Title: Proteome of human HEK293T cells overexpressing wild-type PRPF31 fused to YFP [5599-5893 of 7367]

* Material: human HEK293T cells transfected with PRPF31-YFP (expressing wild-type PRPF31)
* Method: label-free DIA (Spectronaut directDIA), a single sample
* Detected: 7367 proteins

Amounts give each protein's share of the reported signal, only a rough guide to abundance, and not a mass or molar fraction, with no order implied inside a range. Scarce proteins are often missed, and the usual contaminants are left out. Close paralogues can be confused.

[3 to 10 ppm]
gene,description
AAGAB,Alpha- and gamma-adaptin-binding protein p34
ADAT2,tRNA-specific adenosine deaminase 2
AGA,N(4)-(beta-N-acetylglucosaminyl)-L-asparaginase
AGAP1,"Arf-GAP with GTPase, ANK repeat and PH domain-containing protein 1"
AGFG2,Arf-GAP domain and FG repeat-containing protein 2
AGGF1,Angiogenic factor with G patch and FHA domains 1
AKT1S1,Proline-rich AKT1 substrate 1
AMBRA1,Activating molecule in BECN1-regulated autophagy protein 1
ANKH,Mineralization regulator ANKH
ANKRD26,Ankyrin repeat domain-containing protein 26
APOBEC3B,DNA dC->dU-editing enzyme APOBEC-3B
APOE,Apolipoprotein E
APOL2,Apolipoprotein L2
ARID4A,AT-rich interactive domain-containing protein 4A
ASAP1,"Arf-GAP with SH3 domain, ANK repeat and PH domain-containing protein 1"
ATG13,Autophagy-related protein 13
ATP11A,Phospholipid-transporting ATPase IH
AVL9,Late secretory pathway protein AVL9 homolog
BAZ2B,Bromodomain adjacent to zinc finger domain protein 2B
BCAM,Basal cell adhesion molecule
BCORL1,BCL-6 corepressor-like protein 1
BECN1,Beclin-1
BIRC5,Baculoviral IAP repeat-containing protein 5
BLOC1S6,Biogenesis of lysosome-related organelles complex 1 subunit 6
BLTP3B,Bridge-like lipid transfer protein family member 3B
BOLA1,BolA-like protein 1
BORCS5,BLOC-1-related complex subunit 5
BRF1,Transcription factor IIIB 90 kDa subunit
BRSK2,Serine/threonine-protein kinase BRSK2
C18orf21,UPF0711 protein C18orf21
C6orf120,UPF0669 protein C6orf120
CALCOCO2,Calcium-binding and coiled-coil domain-containing protein 2
CARD10,Caspase recruitment domain-containing protein 10
CASTOR2,Cytosolic arginine sensor for mTORC1 subunit 2
CBR4,3-oxoacyl-[acyl-carrier-protein] reductase
CBX4,E3 SUMO-protein ligase CBX4
CCNL1,Cyclin-L1
CD99L2,CD99 antigen-like protein 2
CDK8,Cyclin-dependent kinase 8
CDT1,DNA replication factor Cdt1
CENPT,Centromere protein T
CEP20,Centrosomal protein 20
CGAS,Cyclic GMP-AMP synthase
CHD9,Chromodomain-helicase-DNA-binding protein 9
CHKA,Choline kinase alpha
CLK4,Dual specificity protein kinase CLK4
CMC1,COX assembly mitochondrial protein homolog
CNNM4,Metal transporter CNNM4
CNOT6,CCR4-NOT transcription complex subunit 6
CPEB4,Cytoplasmic polyadenylation element-binding protein 4
CRADD,Death domain-containing protein CRADD
CRTC2,CREB-regulated transcription coactivator 2
CTSA,Lysosomal protective protein
CTSZ,Cathepsin Z
CYBA,Cytochrome b-245 light chain
D2HGDH,"D-2-hydroxyglutarate dehydrogenase, mitochondrial"
DCAF15,DDB1- and CUL4-associated factor 15
DCBLD2,"Discoidin, CUB and LCCL domain-containing protein 2"
DCLK1,Serine/threonine-protein kinase DCLK1
DGKH,Diacylglycerol kinase eta
DHRS13,Dehydrogenase/reductase SDR family member 13
DIP2A,Disco-interacting protein 2 homolog A
DIPK2A,Divergent protein kinase domain 2A
DMAC2,Distal membrane-arm assembly complex protein 2
DNAJB4,DnaJ homolog subfamily B member 4
DNAJC5,DnaJ homolog subfamily C member 5
DNAL1,Dynein axonemal light chain 1
DNMBP,Dynamin-binding protein
DSCC1,Sister chromatid cohesion protein DCC1
DTNA,Dystrobrevin alpha
EEPD1,Endonuclease/exonuclease/phosphatase family domain-containing protein 1
EFHD1,EF-hand domain-containing protein D1
EGFR,Epidermal growth factor receptor
ELF1,ETS-related transcription factor Elf-1
ELF2,ETS-related transcription factor Elf-2
ELOVL7,Very long chain fatty acid elongase 7
EMSY,BRCA2-interacting transcriptional repressor EMSY
ENOSF1,Mitochondrial enolase superfamily member 1
ERICH1,Glutamate-rich protein 1
ETV6,Transcription factor ETV6
F8A1,40-kDa huntingtin-associated protein
FAM234B,Protein FAM234B
FAM83D,Protein FAM83D
FBXL20,F-box/LRR-repeat protein 20
FCSK,L-fucose kinase
FER,Tyrosine-protein kinase Fer
FGF2,Fibroblast growth factor 2
FMNL2,Formin-like protein 2
FOXC1,Forkhead box protein C1
FOXO3B,Forkhead box protein O3B
FPGT,Fucose-1-phosphate guanylyltransferase
FZD2,Frizzled-2
GALNT3,Polypeptide N-acetylgalactosaminyltransferase 3
GCAT,"2-amino-3-ketobutyrate coenzyme A ligase, mitochondrial"
GCH1,GTP cyclohydrolase 1
GDPGP1,GDP-D-glucose phosphorylase 1
GFOD2,Glucose-fructose oxidoreductase domain-containing protein 2
GNPDA2,Glucosamine-6-phosphate deaminase 2
GOLIM4,Golgi integral membrane protein 4
GOSR2,Golgi SNAP receptor complex member 2
GPC4,Glypican-4
GPRIN1,G protein-regulated inducer of neurite outgrowth 1
GRN,Progranulin
HECA,Headcase protein homolog
HELB,DNA helicase B
HOXA10,Homeobox protein Hox-A10
HSP90AB4P,Putative heat shock protein HSP 90-beta 4
HSPB1,Heat shock protein beta-1
IFITM3,Interferon-induced transmembrane protein 3
IFT52,Intraflagellar transport protein 52 homolog
IGSF3,Immunoglobulin superfamily member 3
INO80,Chromatin-remodeling ATPase INO80
INPP4A,Inositol polyphosphate-4-phosphatase type I A
ITGA1,Integrin alpha-1
JAK1,Tyrosine-protein kinase JAK1
KAT6B,Histone acetyltransferase KAT6B
KBTBD8,Kelch repeat and BTB domain-containing protein 8
KCTD10,BTB/POZ domain-containing adapter for CUL3-mediated RhoA degradation protein 3
KDM4A,Lysine-specific demethylase 4A
KDM6A,Lysine-specific demethylase 6A
KIF3B,Kinesin-like protein KIF3B
KLHL22,Kelch-like protein 22
LAMTOR5,Ragulator complex protein LAMTOR5
LHPP,Phospholysine phosphohistidine inorganic pyrophosphate phosphatase
LMBR1,Limb region 1 protein homolog
LMO7,LIM domain only protein 7
LONP2,"Lon protease homolog 2, peroxisomal"
LRRC8C,Volume-regulated anion channel subunit LRRC8C
LSM10,U7 snRNA-associated Sm-like protein LSm10
LSM11,U7 snRNA-associated Sm-like protein LSm11
LYSMD1,LysM and putative peptidoglycan-binding domain-containing protein 1
LZTR1,Leucine-zipper-like transcriptional regulator 1
MACO1,Macoilin
MAGI1,"Membrane-associated guanylate kinase, WW and PDZ domain-containing protein 1"
MANEA,"Glycoprotein endo-alpha-1,2-mannosidase"
MAP3K4,Mitogen-activated protein kinase kinase kinase 4
MAPKAP1,Target of rapamycin complex 2 subunit MAPKAP1
MAPT,Microtubule-associated protein tau
MARVELD2,MARVEL domain-containing protein 2
MBTD1,MBT domain-containing protein 1
MBTPS2,Membrane-bound transcription factor site-2 protease
MCL1,Induced myeloid leukemia cell differentiation protein Mcl-1
MDP1,Magnesium-dependent phosphatase 1
MECOM,Histone-lysine N-methyltransferase MECOM
MECR,"Enoyl-[acyl-carrier-protein] reductase, mitochondrial"
MED13,Mediator of RNA polymerase II transcription subunit 13
METTL9,Protein-L-histidine N-pros-methyltransferase
MFAP3,Microfibril-associated glycoprotein 3
Mgu,Uroporphyrinogen-III synthase
MITD1,MIT domain-containing protein 1
MRGBP,MRG/MORF4L-binding protein
MRTFB,Myocardin-related transcription factor B
MTHFSD,Methenyltetrahydrofolate synthase domain-containing protein
MTRF1,"Peptide chain release factor 1, mitochondrial"
N4BP1,NEDD4-binding protein 1
NACC2,Nucleus accumbens-associated protein 2
NADSYN1,Glutamine-dependent NAD(+) synthetase
NDUFAF6,"NADH dehydrogenase (ubiquinone) complex I, assembly factor 6"
NEO1,Neogenin
NMES1,Normal mucosa of esophagus-specific gene 1 protein
NOVA2,RNA-binding protein Nova-2
NPTX1,Neuronal pentraxin-1
NR2F1,COUP transcription factor 1
NRBF2,Nuclear receptor-binding factor 2
NUSAP1,Nucleolar and spindle-associated protein 1
OARD1,ADP-ribose glycohydrolase OARD1
OGFOD3,2-oxoglutarate and iron-dependent oxygenase domain-containing protein 3
OIP5,Protein Mis18-beta
OPTN,Optineurin
ORC1,Origin recognition complex subunit 1
PABIR1,PPP2R1A-PPP2R2A-interacting phosphatase regulator 1
PACS1,Phosphofurin acidic cluster sorting protein 1
PAIP2,Polyadenylate-binding protein-interacting protein 2
PANK1,Pantothenate kinase 1
PANX1,Pannexin-1
PAPOLG,Poly(A) polymerase gamma
PARS2,"Probable proline--tRNA ligase, mitochondrial"
PBXIP1,Pre-B-cell leukemia transcription factor-interacting protein 1
PCGF1,Polycomb group RING finger protein 1
PCTP,Phosphatidylcholine transfer protein
PDE4DIP,Myomegalin
PDE5A,"cGMP-specific 3',5'-cyclic phosphodiesterase"
PDLIM3,PDZ and LIM domain protein 3
PDSS1,All trans-polyprenyl-diphosphate synthase PDSS1
PDSS2,All trans-polyprenyl-diphosphate synthase PDSS2
PEAK1,Inactive tyrosine-protein kinase PEAK1
PEX12,Peroxisome assembly protein 12
PEX13,Peroxisomal membrane protein PEX13
PGAP4,GPI-N-acetylgalactosamine transferase PGAP4
PHC3,Polyhomeotic-like protein 3
PIAS1,E3 SUMO-protein ligase PIAS1
PIK3R2,Phosphatidylinositol 3-kinase regulatory subunit beta
PIKFYVE,1-phosphatidylinositol 3-phosphate 5-kinase
PNPLA8,Calcium-independent phospholipase A2-gamma
POGK,Pogo transposable element with KRAB domain
PPFIBP1,Liprin-beta-1
PPFIBP2,Liprin-beta-2
PPM1L,Protein phosphatase 1L
PPP1R12C,Protein phosphatase 1 regulatory subunit 12C
PRKACA,cAMP-dependent protein kinase catalytic subunit alpha
PRKCH,Protein kinase C eta type
PRMT2,Protein arginine N-methyltransferase 2
PRMT9,Protein arginine N-methyltransferase 9
PROSER1,Proline and serine-rich protein 1
PRTFDC1,Phosphoribosyltransferase domain-containing protein 1
PSEN2,Presenilin-2
PTAR1,Protein prenyltransferase alpha subunit repeat-containing protein 1
PXK,PX domain-containing protein kinase-like protein
RAB28,Ras-related protein Rab-28
RASA2,Ras GTPase-activating protein 2
RASSF7,Ras association domain-containing protein 7
RASSF8,Ras association domain-containing protein 8
RBM45,RNA-binding protein 45
RBPMS,RNA-binding protein with multiple splicing
REPIN1,DNA-binding protein REPIN1
RFXAP,Regulatory factor X-associated protein
RUSC1,AP-4 complex accessory subunit RUSC1
SCAMP4,Secretory carrier-associated membrane protein 4
SCAP,Sterol regulatory element-binding protein cleavage-activating protein
SECISBP2L,Selenocysteine insertion sequence-binding protein 2-like
SESN1,Sestrin-1
SGPP1,Sphingosine-1-phosphate phosphatase 1
SH2B1,SH2B adapter protein 1
SIKE1,Suppressor of IKBKE 1
SIRT3,"NAD-dependent protein deacetylase sirtuin-3, mitochondrial"
SLC2A3,"Solute carrier family 2, facilitated glucose transporter member 3"
SLC30A6,Zinc transporter 6
SLC35A1,CMP-sialic acid transporter
SLC9A6,Sodium/hydrogen exchanger 6
SMG6,Telomerase-binding protein EST1A
SNAPC4,snRNA-activating protein complex subunit 4
SP2,Transcription factor Sp2
SPG7,Mitochondrial inner membrane m-AAA protease component paraplegin
SREK1,Splicing regulatory glutamine/lysine-rich protein 1
SSX2IP,Afadin- and alpha-actinin-binding protein
STAG1,Cohesin subunit SA-1
STAM2,Signal transducing adapter molecule 2
STAMBPL1,AMSH-like protease
STARD7,"StAR-related lipid transfer protein 7, mitochondrial"
STX3,Syntaxin-3
SUFU,Suppressor of fused homolog
SUV39H1,Histone-lysine N-methyltransferase SUV39H1
SYNJ2,Synaptojanin-2
TAF4,Transcription initiation factor TFIID subunit 4
TAF6,Transcription initiation factor TFIID subunit 6
TAPT1,Transmembrane anterior posterior transformation protein 1 homolog
TASOR2,Protein TASOR 2
TBC1D10A,TBC1 domain family member 10A
TBCEL,Tubulin-specific chaperone cofactor E-like protein
TCEAL1,Transcription elongation factor A protein-like 1
TCEAL4,Transcription elongation factor A protein-like 4
TENM3,Teneurin-3
TERF1,Telomeric repeat-binding factor 1
TFCP2,Alpha-globin transcription factor CP2
TIMMDC1,"Complex I assembly factor TIMMDC1, mitochondrial"
TJAP1,Tight junction-associated protein 1
TMEM63A,Mechanosensitive cation channel TMEM63A
TMEM9,Proton-transporting V-type ATPase complex assembly regulator TMEM9
TMT1B,Thiol S-methyltransferase TMT1B
TOM1L2,TOM1-like protein 2
TOP3A,DNA topoisomerase 3-alpha
TPP1,Tripeptidyl-peptidase 1
TRAPPC10,Trafficking protein particle complex subunit 10
TRIM21,E3 ubiquitin-protein ligase TRIM21
TRIM27,Zinc finger protein RFP
TRIT1,tRNA dimethylallyltransferase
TRMT13,tRNA:m(4)X modification enzyme TRM13 homolog
TTC39C,Tetratricopeptide repeat protein 39C
TTF1,Transcription termination factor 1
TTYH3,Protein tweety homolog 3
TUBA4A,Tubulin alpha-4A chain
TUBB3,Tubulin beta-3 chain
UBAP1,Ubiquitin-associated protein 1
UBN2,Ubinuclein-2
UFSP1,Ufm1-specific protease 1
UGGT2,UDP-glucose:glycoprotein glucosyltransferase 2
UNC13B,Protein unc-13 homolog B
USP30,Ubiquitin carboxyl-terminal hydrolase 30
UTP23,rRNA-processing protein UTP23 homolog
VMA12,Vacuolar ATPase assembly protein VMA12
WDR54,WD repeat-containing protein 54
WDSUB1,"WD repeat, SAM and U-box domain-containing protein 1"
WWP1,NEDD4-like E3 ubiquitin-protein ligase WWP1
XPR1,Solute carrier family 53 member 1
ZCCHC17,Zinc finger CCHC domain-containing protein 17
ZDHHC17,Palmitoyltransferase ZDHHC17
ZFP30,Zinc finger protein 30 homolog
ZFTRAF1,Zinc finger TRAF-type-containing protein 1
ZMYND11,Zinc finger MYND domain-containing protein 11
ZNF227,Zinc finger protein 227
ZNF292,Zinc finger protein 292
ZNF48,Zinc finger protein 48
ZNF644,Zinc finger protein 644
ZNF768,Zinc finger protein 768
ZNF800,Zinc finger protein 800